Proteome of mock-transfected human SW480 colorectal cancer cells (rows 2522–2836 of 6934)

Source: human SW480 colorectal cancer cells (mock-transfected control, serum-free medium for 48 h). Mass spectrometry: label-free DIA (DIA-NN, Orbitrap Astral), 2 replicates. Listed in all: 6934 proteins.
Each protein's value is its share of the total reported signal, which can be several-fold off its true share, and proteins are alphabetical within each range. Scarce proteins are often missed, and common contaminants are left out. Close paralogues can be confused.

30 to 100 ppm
AAGAB (Alpha- and gamma-adaptin-binding protein p34); AAR2 (Protein AAR2 homolog); AARS2 (Alanine--tRNA ligase, mitochondrial); AATF (Protein AATF); ABHD14B (Putative protein-lysine deacylase ABHD14B); ACAP2 (Arf-GAP with coiled-coil, ANK repeat and PH domain-containing protein 2); ACBD3 (Golgi resident protein GCP60); ADO (2-aminoethanethiol dioxygenase); AGFG1 (Arf-GAP domain and FG repeat-containing protein 1); AGL (Glycogen debranching enzyme); AKAP1 (A-kinase anchor protein 1, mitochondrial); AKAP8L (A-kinase anchor protein 8-like); ALDH3A2 (Aldehyde dehydrogenase family 3 member A2); ANO1 (Anoctamin-1); ANP32E (Acidic leucine-rich nuclear phosphoprotein 32 family member E); AP1G2 (AP-1 complex subunit gamma-like 2); APLF (Aprataxin and PNK-like factor); APOOL (MICOS complex subunit MIC27); ARFGAP2 (ADP-ribosylation factor GTPase-activating protein 2); ARFIP1 (Arfaptin-1); ARL2BP (ADP-ribosylation factor-like protein 2-binding protein); ARMCX3 (Armadillo repeat-containing X-linked protein 3); ASL (Argininosuccinate lyase); ATG101 (Autophagy-related protein 101); ATG7 (Ubiquitin-like modifier-activating enzyme ATG7).
ATP1B1 (Sodium/potassium-transporting ATPase subunit beta-1); ATP7A (Copper-transporting ATPase 1); ATP9A (Probable phospholipid-transporting ATPase IIA); ATXN3 (Ataxin-3); AUP1 (Lipid droplet-regulating VLDL assembly factor AUP1); AURKA (Aurora kinase A); BABAM1 (BRISC and BRCA1-A complex member 1); BAG5 (BAG family molecular chaperone regulator 5); BCORL1 (BCL-6 corepressor-like protein 1); BRCC3 (Lys-63-specific deubiquitinase BRCC36); BRD4 (Bromodomain-containing protein 4); BUD23 (18S rRNA (guanine-N(7))-methyltransferase); C2orf49 (Ashwin); C8orf33 (UPF0488 protein C8orf33); CALM1/CALM2/CALM3 (Calmodulin-1); CAMK1D (Calcium/calmodulin-dependent protein kinase type 1D); CAMK2D (Calcium/calmodulin-dependent protein kinase type II subunit delta); CARHSP1 (Calcium-regulated heat-stable protein 1); CARNMT1 (Carnosine N-methyltransferase); CBL (E3 ubiquitin-protein ligase CBL); CCDC25 (Coiled-coil domain-containing protein 25); CCDC43 (Coiled-coil domain-containing protein 43); CCDC93 (Coiled-coil domain-containing protein 93); CDK5RAP3 (CDK5 regulatory subunit-associated protein 3); CDK7 (Cyclin-dependent kinase 7).
CENPH (Centromere protein H); CFDP1 (Craniofacial development protein 1); CFL2 (Cofilin-2); CHEK1 (Serine/threonine-protein kinase Chk1); CHMP4A (Charged multivesicular body protein 4a); CLCN7 (H(+)/Cl(-) exchange transporter 7); CPSF1 (Cleavage and polyadenylation specificity factor subunit 1); CRACR2A (EF-hand calcium-binding domain-containing protein 4B); CRTAP (Cartilage-associated protein); CSRP2 (Cysteine and glycine-rich protein 2); CSRP3 (Cysteine and glycine-rich protein 3); CTPS2 (CTP synthase 2); CUL3 (Cullin-3); DBT (Lipoamide acyltransferase component of branched-chain alpha-keto acid dehydrogenase complex, mitochondrial); DCP1A (mRNA-decapping enzyme 1A); DDHD1 (Phospholipase DDHD1); DDX49 (Probable ATP-dependent RNA helicase DDX49); DDX50 (ATP-dependent RNA helicase DDX50); DDX51 (ATP-dependent RNA helicase DDX51); DHRS11 (Dehydrogenase/reductase SDR family member 11); DHRS7 (Dehydrogenase/reductase SDR family member 7); DLGAP5 (Disks large-associated protein 5); DPP9 (Dipeptidyl peptidase 9); DTD1 (D-aminoacyl-tRNA deacylase 1); DUSP3 (Dual specificity protein phosphatase 3).
ECE1 (Endothelin-converting enzyme 1); ECHDC1 (Ethylmalonyl-CoA decarboxylase); EFL1 (Elongation factor-like GTPase 1); EIF2B2 (Translation initiation factor eIF2B subunit beta); EML1 (Echinoderm microtubule-associated protein-like 1); EPB41 (Protein 4.1); EPHX2 (Bifunctional epoxide hydrolase 2); ERAL1 (GTPase Era, mitochondrial); EXOC1 (Exocyst complex component 1); EXOC2 (Exocyst complex component 2); EXOC7 (Exocyst complex component 7); EXOSC1 (Exosome complex component CSL4); EXOSC3 (Exosome complex component RRP40); FADS1 (Acyl-CoA (8-3)-desaturase); FAM107B (Protein FAM107B); FASTKD2 (FAST kinase domain-containing protein 2, mitochondrial); FBXL18 (F-box/LRR-repeat protein 18); FBXO2 (F-box only protein 2); FERMT2 (Fermitin family homolog 2); FIBP (Acidic fibroblast growth factor intracellular-binding protein); FLOT2 (Flotillin-2); FOXRED1 (FAD-dependent oxidoreductase domain-containing protein 1); FUT8 (Alpha-(1,6)-fucosyltransferase); GABPA (GA-binding protein alpha chain); GALNT7 (N-acetylgalactosaminyltransferase 7).
GLG1 (Golgi apparatus protein 1); GMPPA (Mannose-1-phosphate guanylyltransferase regulatory subunit alpha); GMPR2 (GMP reductase 2); GOLGA2 (Golgin subfamily A member 2); GOLM1 (Golgi membrane protein 1); GPAA1 (GPI-anchor transamidase component GPAA1); GRIPAP1 (GRIP1-associated protein 1); GSDMD (Gasdermin-D); GSK3B (Glycogen synthase kinase-3 beta); GTF3C3 (General transcription factor 3C polypeptide 3); GTF3C4 (General transcription factor 3C polypeptide 4); GTPBP10 (GTP-binding protein 10); GTPBP6 (Putative GTP-binding protein 6); H1-2 (Histone H1.2); HAT1 (Histone acetyltransferase type B catalytic subunit); HAUS5 (HAUS augmin-like complex subunit 5); HDAC6 (Protein deacetylase HDAC6); HDGFL2 (Hepatoma-derived growth factor-related protein 2); HEBP1 (Heme-binding protein 1); HGF (Hepatocyte growth factor); HOOK1 (Protein Hook homolog 1); IFRD2 (Interferon-related developmental regulator 2); INTS11 (Integrator complex subunit 11); INTS14 (Integrator complex subunit 14); IPO11 (Importin-11).
ISG15 (Ubiquitin-like protein ISG15); ITGB7 (Integrin beta-7); ITSN2 (Intersectin-2); JPT1 (Jupiter microtubule associated homolog 1); KDM3B (Lysine-specific demethylase 3B); KIAA1671 (Uncharacterized protein KIAA1671); KIF15 (Kinesin-like protein KIF15); KIF20B (Kinesin-like protein KIF20B); KIF23 (Kinesin-like protein KIF23); KIF5A (Kinesin heavy chain isoform 5A); LCN2 (Neutrophil gelatinase-associated lipocalin); LGMN (Legumain); LRPAP1 (Alpha-2-macroglobulin receptor-associated protein); LRRC57 (Leucine-rich repeat-containing protein 57); LRRFIP2 (Leucine-rich repeat flightless-interacting protein 2); LRWD1 (Leucine-rich repeat and WD repeat-containing protein 1); LSR (Lipolysis-stimulated lipoprotein receptor); LSS (Lanosterol synthase); LTN1 (E3 ubiquitin-protein ligase listerin); LUC7L (Putative RNA-binding protein Luc7-like 1); MACROH2A1 (Core histone macro-H2A.1); MAGED2 (Melanoma-associated antigen D2); MAP1S (Microtubule-associated protein 1S); MARK2 (Serine/threonine-protein kinase MARK2); MAVS (Mitochondrial antiviral-signaling protein).
MCAM (Cell surface glycoprotein MUC18); MCAT (Malonyl-CoA-acyl carrier protein transacylase, mitochondrial); MDN1 (Midasin); MED14 (Mediator of RNA polymerase II transcription subunit 14); METTL2B/METTL2A (tRNA N(3)-cytidine methyltransferase METTL2B); METTL9 (Protein-L-histidine N-pros-methyltransferase); MGME1 (Mitochondrial genome maintenance exonuclease 1); MIX23 (Protein MIX23); MMS19 (MMS19 nucleotide excision repair protein homolog); MPHOSPH6 (M-phase phosphoprotein 6); MRPL16 (Large ribosomal subunit protein uL16m); MRPL18 (Large ribosomal subunit protein uL18m); MRPL44 (Large ribosomal subunit protein mL44); MRPL53 (Large ribosomal subunit protein mL53); MRPL55 (Large ribosomal subunit protein mL55); MTHFS (5-formyltetrahydrofolate cyclo-ligase); MTOR (Serine/threonine-protein kinase mTOR); MTRF1L (Peptide chain release factor 1-like, mitochondrial); MYH10 (Myosin-10); NAA35 (N-alpha-acetyltransferase 35, NatC auxiliary subunit); NCBP2AS2 (Protein NCBP2AS2); NCBP3 (Nuclear cap-binding protein subunit 3); NCOR1 (Nuclear receptor corepressor 1); NDUFA7 (NADH dehydrogenase [ubiquinone] 1 alpha subcomplex subunit 7); NDUFB6 (NADH dehydrogenase [ubiquinone] 1 beta subcomplex subunit 6).
NDUFV2 (NADH dehydrogenase [ubiquinone] flavoprotein 2, mitochondrial); NEBL (Nebulette); NECAP2 (Adaptin ear-binding coat-associated protein 2); NELFB (Negative elongation factor B); NES (Nestin); NFAT5 (Nuclear factor of activated T-cells 5); NHERF2 (Na(+)/H(+) exchange regulatory cofactor NHE-RF2); NIPBL (Nipped-B-like protein); NMD3 (60S ribosomal export protein NMD3); NOL11 (Nucleolar protein 11); NOL8 (Nucleolar protein 8); NOM1 (Nucleolar MIF4G domain-containing protein 1); NPTN (Neuroplastin); NRDC (Nardilysin); NSMCE3 (Non-structural maintenance of chromosomes element 3 homolog); NSUN4 (5-cytosine rRNA methyltransferase NSUN4); NT5C (5'(3')-deoxyribonucleotidase, cytosolic type); NUCKS1 (Nuclear ubiquitous casein and cyclin-dependent kinase substrate 1); NUDT1 (Oxidized purine nucleoside triphosphate hydrolase); NUDT16 (U8 snoRNA-decapping enzyme); NUDT19 (Acyl-coenzyme A diphosphatase NUDT19); NUP188 (Nucleoporin NUP188); NUP50 (Nuclear pore complex protein Nup50); ORC3 (Origin recognition complex subunit 3); PARL (Presenilin-associated rhomboid-like protein, mitochondrial).
PARN (Poly(A)-specific ribonuclease PARN); PCCB (Propionyl-CoA carboxylase beta chain, mitochondrial); PCM1 (Pericentriolar material 1 protein); PCNP (PEST proteolytic signal-containing nuclear protein); PDXDC1 (Pyridoxal-dependent decarboxylase domain-containing protein 1); PEF1 (Peflin); PHLDB2 (Pleckstrin homology-like domain family B member 2); PHYH (Phytanoyl-CoA dioxygenase, peroxisomal); PIK3C2A (Phosphatidylinositol 4-phosphate 3-kinase C2 domain-containing subunit alpha); PITHD1 (PITH domain-containing protein 1); PITRM1 (Presequence protease, mitochondrial); PKN2 (Serine/threonine-protein kinase N2); PLCG1 (1-phosphatidylinositol 4,5-bisphosphate phosphodiesterase gamma-1); PLD3 (5'-3' exonuclease PLD3); PLOD1 (Procollagen-lysine,2-oxoglutarate 5-dioxygenase 1); PML (Protein PML); PMVK (Phosphomevalonate kinase); PNO1 (RNA-binding protein PNO1); PNPLA8 (Calcium-independent phospholipase A2-gamma); POLR1A (DNA-directed RNA polymerase I subunit RPA1); POLR2M (DNA-directed RNA polymerase II subunit GRINL1A); POP4 (Ribonuclease P protein subunit p29); PPM1A (Protein phosphatase 1A); PPP2R5E (Serine/threonine-protein phosphatase 2A 56 kDa regulatory subunit epsilon isoform); PRDM2 (PR domain zinc finger protein 2).
PRKAA1 (5'-AMP-activated protein kinase catalytic subunit alpha-1); PRPS2 (Ribose-phosphate pyrophosphokinase 2); PSEN1 (Presenilin-1); PSMB8 (Proteasome subunit beta type-8); PTGFRN (Prostaglandin F2 receptor negative regulator); PTP4A1 (Protein tyrosine phosphatase type IVA 1); PTPN6 (Tyrosine-protein phosphatase non-receptor type 6); PYCARD (Apoptosis-associated speck-like protein containing a CARD); QRICH1 (Transcriptional regulator QRICH1); RASA3 (Ras GTPase-activating protein 3); RB1 (Retinoblastoma-associated protein); RBM34 (RNA-binding protein 34); RBM5 (RNA-binding protein 5); RCC1L (RCC1-like G exchanging factor-like protein); REXO4 (RNA exonuclease 4); RHOF (Rho-related GTP-binding protein RhoF); RIDA (2-iminobutanoate/2-iminopropanoate deaminase); RNF40 (E3 ubiquitin-protein ligase BRE1B); RPAP3 (RNA polymerase II-associated protein 3); RPL7L1 (Ribosomal protein uL30-like); SCAMP3 (Secretory carrier-associated membrane protein 3); SCLY (Selenocysteine lyase); SCYL1 (N-terminal kinase-like protein); SDE2 (Splicing regulator SDE2); SEC14L4 (SEC14-like protein 4).
SEC23IP (SEC23-interacting protein); SEC24A (Protein transport protein Sec24A); SENP3 (Sentrin-specific protease 3); SEPTIN6 (Septin-6); SGPL1 (Sphingosine-1-phosphate lyase 1); SLC20A1 (Sodium-dependent phosphate transporter 1); SLC44A1 (Choline transporter-like protein 1); SLC4A1AP (Kanadaptin); SLTM (SAFB-like transcription modulator); SMARCAL1 (SWI/SNF-related matrix-associated actin-dependent regulator of chromatin subfamily A-like protein 1); SMARCC1 (SWI/SNF complex subunit SMARCC1); SPAG5 (Sperm-associated antigen 5); SPATA20 (Spermatogenesis-associated protein 20); SPECC1L (Cytospin-A); SRC (Proto-oncogene tyrosine-protein kinase Src); SRSF4 (Serine/arginine-rich splicing factor 4); STIM1 (Stromal interaction molecule 1); STK38L (Serine/threonine-protein kinase 38-like); STRN (Striatin); STUB1 (E3 ubiquitin-protein ligase CHIP); STX6 (Syntaxin-6); SURF2 (Surfeit locus protein 2); SYF2 (Pre-mRNA-splicing factor SYF2); SZRD1 (SUZ RNA-binding domain-containing); TANC1 (Protein TANC1).
TASOR (Protein TASOR); TBCD (Tubulin-specific chaperone D); TFIP11 (Tuftelin-interacting protein 11); TMEM160 (Transmembrane protein 160); TMEM205 (Transmembrane protein 205); TOMM20 (Mitochondrial import receptor subunit TOM20 homolog); TRAF2 (TNF receptor-associated factor 2); TRIM2 (Tripartite motif-containing protein 2); TRIM26 (Tripartite motif-containing protein 26); TTC27 (Tetratricopeptide repeat protein 27); TTI2 (TELO2-interacting protein 2); TUBB6 (Tubulin beta-6 chain); UBE4A (Ubiquitin conjugation factor E4 A); UBR7 (Putative E3 ubiquitin-protein ligase UBR7); UFC1 (Ubiquitin-fold modifier-conjugating enzyme 1); UGT8 (2-hydroxyacylsphingosine 1-beta-galactosyltransferase); UPF3B (Regulator of nonsense transcripts 3B); URB2 (Unhealthy ribosome biogenesis protein 2 homolog); USH2A (Usherin); UTP6 (U3 small nucleolar RNA-associated protein 6 homolog); VLDLR (Very low-density lipoprotein receptor); VMA12 (Vacuolar ATPase assembly protein VMA12); VPS4B (Vacuolar protein sorting-associated protein 4B); VTI1B (Vesicle transport through interaction with t-SNAREs homolog 1B); WASHC3 (WASH complex subunit 3).
WASHC4 (WASH complex subunit 4); WDHD1 (WD repeat and HMG-box DNA-binding protein 1); WDR36 (WD repeat-containing protein 36); WFS1 (Wolframin); WTAP (Pre-mRNA-splicing regulator WTAP); WWC1 (Protein KIBRA); YES1 (Tyrosine-protein kinase Yes); YIF1A (Protein YIF1A); ZC3H11A (Zinc finger CCCH domain-containing protein 11A); ZC3H18 (Zinc finger CCCH domain-containing protein 18); ZFPL1 (Zinc finger protein-like 1); ZNF579 (Zinc finger protein 579); ZNF593 (Zinc finger protein 593); ZNF787 (Zinc finger protein 787); ZYX (Zyxin).